CDH6 Cadherin-6, Bos taurus

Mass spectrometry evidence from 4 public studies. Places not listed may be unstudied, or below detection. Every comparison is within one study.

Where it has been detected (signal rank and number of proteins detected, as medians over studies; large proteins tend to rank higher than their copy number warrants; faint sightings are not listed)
blood serum | no. 210 of 400 (1 study)
vitreous humor | no. 460 of 1200 (1 study)
kidney | no. 1300 of 5200 (1 study)

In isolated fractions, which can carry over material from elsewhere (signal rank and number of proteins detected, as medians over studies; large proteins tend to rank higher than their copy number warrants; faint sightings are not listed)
fetal bovine serum, small extracellular vesicles | no. 220 of 800 (1 study)

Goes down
small extracellular vesicles isolated by ultracentrifugation from foetal bovine serum; heat inactivation after EV depletion vs heat inactivation before EV depletion: 2.5× (n=3)